**Adipocyte-related X-chromosome expressed sequence 2 (Arxes2) in Mus musculus**

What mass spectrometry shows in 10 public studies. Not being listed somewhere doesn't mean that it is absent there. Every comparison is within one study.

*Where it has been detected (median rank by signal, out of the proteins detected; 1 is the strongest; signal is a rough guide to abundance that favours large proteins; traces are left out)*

cultured hippocampal neurons: #1900 of 4400 (1 study)
ovary: #2300 of 5900 (1 study)
testis: #2000 of 3500 (2 studies, 1200 to 2700)
NIH-3T3 cells: #2500 of 4300 (1 study)
embryo head: #3300 of 7400 (1 study)
thalamus: #3700 of 8800 (1 study)
striatum: #4100 of 8800 (1 study)
hippocampus: #4400 of 8400 (1 study)

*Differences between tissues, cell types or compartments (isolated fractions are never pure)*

TIS vs parental cell lysate — Mus musculus T-cell blasts — 6.4-fold higher (n=3)
exosomes vs parental cell lysate — Mus musculus T-cell blasts — 34-fold higher (n=3)